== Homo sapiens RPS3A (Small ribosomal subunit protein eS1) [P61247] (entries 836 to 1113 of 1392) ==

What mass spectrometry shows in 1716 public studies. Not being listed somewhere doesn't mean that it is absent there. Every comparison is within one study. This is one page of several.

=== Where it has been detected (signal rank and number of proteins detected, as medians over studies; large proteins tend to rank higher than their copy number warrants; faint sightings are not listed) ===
• appendix  no. 570 of 2000 (1 study)
• hippocampus  no. 810 of 4100 (4 studies, 750 to 1200)
• blood neutrophils  no. 750 of 3500 (10 studies, middle half 640 to 870)
• dorsolateral prefrontal cortex  no. 680 of 2800 (1 study)
• cerebellar white matter  no. 390 of 890 (1 study)
• adipocytes  no. 790 of 3700 (2 studies, 260 to 1300)
• pancreatic cancer cell lines  no. 770 of 3500 (1 study)
• gastric tumor tissue  no. 510 of 1500 (1 study)
• mammary epithelial and breast cancer cell lines  no. 860 of 4300 (1 study)
• blood  no. 780 of 3400 (1 study)
• middle temporal gyrus  no. 760 of 3200 (1 study)
• cerebellum  no. 820 of 3700 (4 studies, 640 to 960)
• cortex-derived Silk-Ovarioids  no. 330 of 580 (1 study)
• glioblastoma tumor  no. 760 of 3100 (1 study)
• heart left ventricle  no. 760 of 3100 (5 studies, 380 to 1700)
• infrarenal aorta  no. 660 of 2300 (1 study)
• meninges  no. 720 of 2800 (2 studies, 620 to 820)
• chronic lymphocytic leukemia cells  no. 850 of 3800 (3 studies, 130 to 950)
• carotid atherosclerotic plaque  no. 760 of 3000 (2 studies, 660 to 860)
• pancreatic tumor stroma  no. 610 of 1900 (1 study)
• brain  no. 980 of 4700 (5 studies, 350 to 2300)
• intervertebral disc  no. 540 of 1400 (1 study)
• skeletal muscle organoids  no. 440 of 920 (1 study)
• HBLAK cells  no. 710 of 2400 (1 study)
• subplate  no. 420 of 830 (1 study)
• dorsal subventricular zone  no. 410 of 770 (1 study)
• medulla-derived Silk-Ovarioids  no. 360 of 580 (1 study)
• blood serum  no. 560 of 1300 (1 study)
• occipital cortex  no. 960 of 3800 (1 study)
• trigeminal ganglion  no. 740 of 2300 (1 study)
• kidney  no. 870 of 3100 (8 studies, middle half 330 to 930)
• spinal cord  no. 450 of 820 (1 study)
• soleus muscle  no. 1100 of 4700 (2 studies, 600 to 1600)
• skeletal muscle fibers  no. 740 of 2200 (7 studies, 480 to 960)
• placenta  no. 640 of 1600 (3 studies, 230 to 640)
• frontal cortex  no. 970 of 3700 (5 studies, 780 to 1700)
• premotor cortex  no. 980 of 3700 (1 study)
• gastric tumor stroma  no. 640 of 1500 (1 study)
• follicular fluid  no. 510 of 980 (1 study)
• hepatocyte-like cells  no. 930 of 3300 (1 study)
• Hs68 cells  no. 550 of 1200 (1 study)
• sural nerve  no. 500 of 920 (1 study)
• right atrial appendage  no. 1000 of 3900 (1 study)
• femoral artery  no. 1000 of 3600 (1 study)
• mammary gland  no. 510 of 950 (1 study)
• skeletal muscle  no. 770 of 2100 (16 studies, middle half 570 to 830)
• temporal lobe  no. 1000 of 3800 (1 study)
• SGBS preadipocytes  no. 870 of 2600 (1 study)
• subcutaneous adipose tissue  no. 940 of 3100 (4 studies, 500 to 1300)
• NCM460 cells  no. 630 of 1300 (1 study)
• seminal vesicle  no. 740 of 1800 (1 study)
• substantia nigra  no. 1200 of 4800 (3 studies, 880 to 1900)
• nasal secretions  no. 660 of 1400 (1 study)
• white matter  no. 1100 of 3600 (3 studies, 1100 to 1200)
• parietal cortex  no. 1100 of 3700 (1 study)
• BJ fibroblasts  no. 930 of 2500 (1 study)
• upper respiratory tract swabs (Homo sapiens with Severe acute respiratory syndrome coronavirus 2)  no. 650 of 1200 (1 study)
• lymph node perfusate  no. 750 of 1500 (1 study)
• outer annulus fibrosus  no. 760 of 1500 (1 study)
• dermis  no. 980 of 2500 (2 studies, 550 to 1400)
• temporal cortex  no. 1400 of 4800 (2 studies, 670 to 2100)
• olfactory bulb  no. 1100 of 3000 (2 studies, 590 to 1700)
• adrenal medulla  no. 1000 of 2400 (1 study)
• urine  no. 970 of 2100 (2 studies, 570 to 1400)
• thrombus  no. 1000 of 2300 (1 study)
• aortic valve  no. 1300 of 3800 (1 study)
• NP/inner annulus fibrosus  no. 670 of 990 (1 study)
• gingival crevicular fluid (Homo sapiens with microbial community)  no. 1100 of 2500 (1 study)
• bile  no. 1000 of 2000 (2 studies, 890 to 1200)
• medulla oblongata  no. 1300 of 2900 (1 study)
• prefrontal cortex  no. 950 of 1600 (3 studies, 500 to 1100)
• dental plaque (microbial community with Homo sapiens)  no. 1500 of 2500 (1 study)
• motor cortex  no. 1800 of 3000 (1 study)
• left ventricle myocardium  no. 1800 of 2800 (1 study)
• temporal artery  no. 2200 of 4200 (1 study)
• occipital artery  no. 2500 of 4200 (1 study)
• mammary xenograft tumor (Homo sapiens with Mus musculus)  no. 4000 of 8100 (1 study)

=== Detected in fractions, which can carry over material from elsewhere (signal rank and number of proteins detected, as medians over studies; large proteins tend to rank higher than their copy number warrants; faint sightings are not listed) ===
• breast cancer bone metastatic cells, Dact1 condensates  no. 1 of 1100 (1 study)
• HEK293T cells, microsomes  no. 13 of 6400 (1 study)
• fibroblasts, ribosomes  no. 4 of 400 (1 study)
• T24 cells, extracellular matrix  no. 6 of 880 (1 study)
• melanoma cells, 40S ribosomal subunits  no. 7 of 460 (1 study)
• J82 cells, extracellular matrix  no. 7 of 430 (1 study)
• HEK293 cells, polysome fractions 9-10  no. 21 of 2900 (1 study)
• UM-UC-3 cells, extracellular matrix  no. 10 of 650 (1 study)
• Expi293F cells, ribosomes  no. 8 of 410 (1 study)
• HEK293 cells, polysome fractions 11-20  no. 20 of 2300 (1 study)
• HEK293 cells, exported nanoparticle-condensate complexes  no. 26 of 2500 (1 study)
• melanoma cells, 80S monosomes  no. 9 of 250 (1 study)
• HT-1197 cells, amyloid fraction  no. 23 of 1500 (1 study)
• U2OS cells, microtubule-enriched residue  no. 34 of 2800 (1 study)
• virions (Zaire ebolavirus with Homo sapiens)  no. 37 of 3300 (1 study)
• SW1353 cells, ribosomes  no. 13 of 360 (1 study)
• fibroblasts, organelles  no. 56 of 6700 (1 study)
• RT4 cells, amyloid fraction  no. 25 of 1300 (1 study)
• IMR-90 cells, insoluble fraction  no. 60 of 7300 (1 study)
• melanoma cells, 60S ribosomal subunits  no. 10 of 200 (1 study)
• rhabdomyosarcoma cells, membranes  no. 48 of 4500 (1 study)
• fibroblasts, organelles (Homo sapiens with Murine respirovirus)  no. 61 of 6700 (1 study)
• ARH-77 cells, cell surface  no. 38 of 2500 (1 study)
• HEK293 cells, cytosol  no. 46 of 3500 (1 study)
• engineered vascular tissue, ECM-enriched extract (guanidine)  no. 73 of 7800 (1 study)
• HEK293T cells, extracellular vesicles  no. 42 of 2300 (4 studies, 25 to 110)
• apoptotic bodies, extracellular vesicles  no. 44 of 2200 (1 study)
• L363 cells, cell surface  no. 52 of 3000 (1 study)
• Huh7 cells, polysomes (Homo sapiens with Zika virus)  no. 30 of 960 (1 study)
• KOPN-8 cells, cell surface  no. 47 of 2100 (1 study)
• BV-173 cells, cell surface  no. 52 of 2500 (1 study)
• HEK293F cells, sucrose cushion pellet  no. 47 of 2000 (1 study)
• HPDE6-C7 cells, cell-derived extracellular matrix  no. 25 of 570 (1 study)
• RPMI 8226 cells, cell surface  no. 58 of 2900 (2 studies, 49 to 66)
• HEK293 cells, Sarkosyl-soluble fraction  no. 62 of 3300 (1 study)
• iPSC-derived astrocytes, extracellular vesicles (Homo sapiens with JC polyomavirus)  no. 65 of 3600 (1 study)
• HEK293T cells, REEP5-positive ER membrane vesicles  no. 66 of 3700 (1 study)
• kidney organoids, cellular fraction  no. 71 of 4100 (1 study)
• Huh7 cells, polysomes  no. 35 of 990 (1 study)
• endothelial cells, extracellular vesicles  no. 37 of 1100 (1 study)
• BEL-1 cells, cell surface  no. 55 of 2300 (1 study)
• K562 cells, extracellular vesicles  no. 48 of 1700 (2 studies, 41 to 55)
• kidney organoids, extracellular matrix  no. 69 of 3500 (1 study)
• Huh7 cells, polysomes (Homo sapiens with Poliovirus)  no. 37 of 990 (1 study)
• IGR37 cells, insoluble secretome fraction  no. 25 of 420 (1 study)
• LoVo cells, extracellular vesicles  no. 56 of 2000 (1 study)
• RPE-1 cells, cell-derived extracellular matrix  no. 44 of 1200 (1 study)
• 16HBE14o- cells, extracellular vesicles  no. 37 of 830 (1 study)
• EBV B lymphoblastoid cells, cell surface  no. 69 of 2700 (1 study)
• HCT116 cells, extracellular vesicles  no. 57 of 1800 (1 study)
• 16HBE14o- cells, microvesicles  no. 86 of 3800 (1 study)
• MIA PaCa-2 cells, membranes  no. 67 of 2300 (1 study)
• NCI-H358 tumoroids, extracellular matrix extract  no. 71 of 2500 (1 study)
• umbilical vein endothelial cells, mitochondria (Homo sapiens with Acinetobacter baumannii)  no. 72 of 2600 (1 study)
• NGP cells, plasma membrane  no. 110 of 5500 (1 study)
• Huh7 cells, polysomes (Homo sapiens with Dengue virus)  no. 44 of 880 (1 study)
• HEK293F cells, cytoplasm  no. 110 of 5700 (1 study)
• RS4;11 cells, cell surface  no. 80 of 2600 (1 study)
• MDA-MB-231 cells, cytosol  no. 100 of 4200 (1 study)
• AMO-1 cells, cell surface  no. 80 of 2600 (3 studies, 30 to 100)
• COLO 205 cells, extracellular vesicles  no. 74 of 2100 (1 study)
• 16HBE14o- cells, microvesicles (Homo sapiens with Mycobacteroides abscessus)  no. 110 of 4500 (1 study)
• HEK293 cells, extracellular vesicles  no. 47 of 770 (1 study)
• AC16 cells, extracellular vesicles  no. 77 of 2000 (1 study)
• iPSC-derived cardiac fibroblast matrix, decellularized extracellular matrix  no. 140 of 5700 (1 study)
• HEK293F cells, microsomes  no. 110 of 3500 (1 study)
• C-33 A cells, cytoplasm  no. 89 of 2300 (1 study)
• LAPC-4 cells, extracellular vesicles  no. 140 of 5600 (1 study)
• NCI-H358 cells in decellularized lung scaffold, extracellular matrix extract (Homo sapiens with Rattus norvegicus)  no. 100 of 3000 (1 study)
• mammary epithelial cells, ribosomes  no. 57 of 880 (1 study)
• SiHa cells, cytoplasm  no. 89 of 2200 (1 study)
• A549 cells, nucleus  no. 75 of 1500 (1 study)
• fibroblasts, nucleus (Homo sapiens with Murine respirovirus)  no. 160 of 6600 (1 study)
• U937 cells, culture medium  no. 89 of 2100 (1 study)
• SEM cells, cell surface  no. 95 of 2400 (1 study)
• foreskin fibroblasts, cytoplasm  no. 150 of 5900 (1 study)
• HEK293T cells, FUS droplets  no. 96 of 2400 (1 study)
• KU812 cells, RNA-binding proteome  no. 75 of 1400 (1 study)
• endothelial cell-pericyte junctions, cell-cell junctions  no. 51 of 630 (1 study)
• MCF-7 cells, extracellular vesicles  no. 92 of 2000 (4 studies, 69 to 390)
• podocytes, integrin adhesion complexes  no. 34 of 280 (1 study)
• KM12L4a cells, culture medium  no. 110 of 2700 (1 study)
• engineered vascular tissue, soluble extract  no. 190 of 8100 (1 study)
• MEG-01 cells, secretome  no. 100 of 2300 (1 study)
• HIPEC cells, extracellular vesicles (Homo sapiens with Human betaherpesvirus 5)  no. 99 of 2300 (1 study)
• TOM-1 cells, cell surface  no. 100 of 2300 (1 study)
• liver, microsomes  no. 130 of 3800 (1 study)
• MM.1S cells, cell surface  no. 110 of 2900 (1 study)
• fibroblasts, nucleus  no. 170 of 6600 (1 study)
• HCT116 cells, nucleoli  no. 67 of 970 (1 study)
• brain microvascular endothelial cells, extracellular vesicles (Homo sapiens with Escherichia coli)  no. 75 of 1200 (1 study)
• MOLM-14 cells, extracellular vesicles  no. 120 of 2800 (1 study)
• SK-BR-3 cells, membranes  no. 110 of 2500 (1 study)
• Jurkat cells, extracellular vesicles  no. 120 of 3100 (2 studies, 91 to 160)
• KE-37 cells, centrosomes  no. 130 of 3000 (1 study)
• SUP-B15 cells, cell surface  no. 110 of 2300 (1 study)
• NCCIT cells, membranes  no. 140 of 3400 (1 study)
• colorectal cancer cell lines, culture medium  no. 160 of 4100 (1 study)
• H1299 cells, nuclear inclusions  no. 140 of 3300 (1 study)
• trophectoderm stem cells, nanovesicles  no. 110 of 2100 (1 study)
• Huh7 cells, cytoplasm  no. 190 of 5700 (1 study)
• iPSC-derived astrocytes, extracellular vesicles  no. 150 of 3600 (1 study)
• HIPEC cells, extracellular vesicles  no. 120 of 2200 (1 study)
• REH cells, cell surface  no. 120 of 2300 (1 study)
• HT-29 cells, extracellular vesicles  no. 120 of 2300 (1 study)
• MDA-MB-231 cells, nucleus  no. 180 of 4600 (1 study)
• Expi293F cells, extracellular vesicles  no. 140 of 2900 (1 study)
• BEAS-2B cells, cytoplasm  no. 160 of 3800 (1 study)
• umbilical vein endothelial cells, mitochondria  no. 140 of 2900 (1 study)
• MOLM-13 cells, mitochondria  no. 120 of 2100 (1 study)
• vascular smooth muscle cells, extracellular vesicles  no. 130 of 2300 (2 studies, 110 to 150)
• U-87 MG cells, histones  no. 47 of 320 (1 study)
• metastatic melanoma tissue, extracellular vesicles  no. 210 of 6000 (1 study)
• BLaER1 cells, chromatin  no. 180 of 4800 (1 study)
• HEK293T cells, polyG inclusions  no. 61 of 520 (1 study)
• MRC-5 cells, membranes  no. 140 of 2800 (1 study)
• RPE1 cells, DNA-protein cross-links  no. 130 of 2200 (1 study)
• U2OS cells, nucleus  no. 130 of 2300 (2 studies, 120 to 150)
• HEK293F cells, cytosol  no. 150 of 2900 (1 study)
• SH-SY5Y cells, cell surface  no. 140 of 2300 (1 study)
• KG-1a cells, SMA-resistant membranes  no. 150 of 2700 (1 study)
• pancreatic cancer cell lines, culture medium  no. 190 of 4100 (1 study)
• HEK293 cells, nucleoplasm  no. 180 of 3700 (2 studies, 130 to 230)
• myeloma plasma cells, cell surface  no. 130 of 2000 (1 study)
• pancreatic stellate cells, culture medium  no. 140 of 2100 (1 study)
• HEK293 cells, soluble fraction  no. 200 of 4300 (1 study)
• appendix, lysosome-enriched fraction  no. 140 of 2100 (1 study)
• PNT2 cells, membranes  no. 170 of 3000 (1 study)
• lung cancer cell lines, culture medium  no. 200 of 4100 (1 study)
• HL-60 cells, nucleus  no. 130 of 1600 (2 studies, 100 to 150)
• AGS cells, extracellular vesicles (Homo sapiens with Helicobacter pylori)  no. 130 of 1600 (1 study)
• HUVEC, extracellular matrix deposit  no. 130 of 1700 (1 study)
• Jurkat cells, SMA-resistant membranes  no. 130 of 1500 (1 study)
• lung fibroblasts, extracellular matrix  no. 96 of 850 (1 study)
• induced pluripotent stem cells, mitochondria-enriched membranes  no. 190 of 3300 (1 study)
• SK-N-BE(2)-C cells, plasma membrane  no. 230 of 4900 (1 study)
• AGS cells, extracellular vesicles  no. 130 of 1400 (1 study)
• myoblasts, membranes  no. 190 of 3000 (1 study)
• breast fibroblasts, extracellular vesicles  no. 120 of 1100 (1 study)
• SH-SY5Y cells, extracellular neuromelanin-like granules  no. 150 of 1900 (1 study)
• T128 cells, cell surface  no. 180 of 2800 (1 study)
• A549 cells, cytosol  no. 55 of 240 (1 study)
• foreskin fibroblasts, nucleus  no. 240 of 4500 (1 study)
• HCT116 cells, membranes  no. 200 of 3100 (2 studies, 98 to 300)
• CD138+ myeloma plasma cells, cell surface  no. 82 of 510 (1 study)
• cancer-associated fibroblasts, culture medium  no. 230 of 4100 (1 study)
• monocyte-derived macrophages, cell surface  no. 110 of 890 (1 study)
• A549 cells, cytosol (Homo sapiens with Influenza A virus)  no. 57 of 240 (1 study)
• fetal cortex cerebroids, cellular CHAPS-soluble fraction  no. 190 of 2700 (1 study)
• U2OS cells, SDS-insoluble fraction  no. 120 of 1000 (1 study)
• BJ fibroblasts, protein aggregates  no. 140 of 1500 (1 study)
• HaCaT cells, culture medium  no. 140 of 1300 (1 study)
• fetal cortex cerebroids, soluble ECM fraction  no. 200 of 2800 (1 study)
• MDA-MB-231 cells, extracellular vesicles  no. 170 of 1900 (5 studies, 130 to 530)
• HCT116 cells, cytoplasm  no. 210 of 3000 (2 studies, 110 to 320)
• activated naive B cells, cytoplasm  no. 94 of 560 (1 study)
• cerebral cortex, microvessels  no. 310 of 6100 (1 study)
• HAP1 cells, mitochondria  no. 220 of 2700 (1 study)
• HEK293F cells, nucleus  no. 300 of 5100 (1 study)
• MT-2 cells, culture medium (Homo sapiens with human T-lymphotropic virus 1)  no. 120 of 830 (1 study)
• liver, low-speed pellet  no. 260 of 3600 (1 study)
• brain microvascular endothelial cells, extracellular vesicles  no. 170 of 1500 (3 studies, 50 to 280)
• K562 cells, lysosomes  no. 260 of 3700 (1 study)
• HAP1 cells, nucleus  no. 210 of 2400 (1 study)
• K562 cells, SMA-resistant membranes  no. 120 of 710 (1 study)
• BEAS-2B cells, nucleus  no. 270 of 3600 (1 study)
• HL-60 cells, SMA-resistant membranes  no. 170 of 1400 (1 study)
• adipocytes, extracellular vesicles  no. 140 of 920 (1 study)
• PLB-985 cells, extracellular vesicles (Homo sapiens with Aspergillus fumigatus)  no. 180 of 1500 (1 study)
• Jurkat cells, nucleus  no. 200 of 1900 (1 study)
• HCT116 cells, nucleus  no. 260 of 3100 (4 studies, 100 to 310)
• KBM-7 cells, chromatin  no. 260 of 3200 (1 study)
• pancreatic stellate cells, cell surface  no. 200 of 1800 (1 study)
• trophectoderm stem cells, cell surface  no. 150 of 1000 (1 study)
• HF-TERT fibroblasts, cell surface (Homo sapiens with human cytomegalovirus)  no. 200 of 1700 (1 study)
• PLB-985 cells, extracellular vesicles  no. 190 of 1500 (1 study)
• pancreatic cancer stem cells, culture medium  no. 180 of 1400 (1 study)
• HBEC34-KT cells, culture medium  no. 340 of 5000 (1 study)
• glioblastoma cells, mitochondria-associated membranes  no. 420 of 7500 (1 study)
• A549 cells, early endosomes (Homo sapiens with Influenza A virus)  no. 420 of 7400 (1 study)
• placenta, extracellular matrix  no. 160 of 1100 (1 study)
• HEK293 cells, chromatin  no. 330 of 4500 (1 study)
• CD4+ T cells, extracellular vesicles  no. 160 of 1000 (1 study)
• SH-SY5Y cells, plasma membrane  no. 340 of 4600 (1 study)
• SW480 cells, extracellular vesicles  no. 200 of 1600 (2 studies, 83 to 330)
• OMM2.5 cells, extracellular vesicles  no. 200 of 1600 (1 study)
• pancreatic cancer cells, culture medium  no. 190 of 1300 (1 study)
• gastric mucus, mucus  no. 160 of 970 (1 study)
• iPSC-derived cortical neurons, insoluble fraction  no. 300 of 3200 (1 study)
• MCF10A cells, extracellular vesicles  no. 240 of 2100 (1 study)
• K562 cells, NP-40-soluble fraction  no. 390 of 5400 (1 study)
• RL95-2 cells, extracellular vesicles  no. 200 of 1400 (1 study)
• U2OS cells, mitochondria-enriched membranes  no. 330 of 3900 (1 study)
• U2OS cells, chromatin  no. 330 of 3600 (2 studies, 310 to 340)
• C91/PL cells, virions (Homo sapiens with Human T-lymphotropic virus 1)  no. 250 of 2100 (1 study)
• MDA-MB-231 cells, membranes  no. 360 of 4300 (1 study)
• NCI-H2081 cells, culture medium  no. 210 of 1400 (1 study)
• dermal fibroblasts, extracellular matrix  no. 210 of 1400 (1 study)
• substantia nigra, neuromelanin granules  no. 240 of 1800 (1 study)
• HEK293 cells, culture medium  no. 290 of 2500 (1 study)
• SU-DHL-5 cells, chromatin  no. 330 of 3400 (1 study)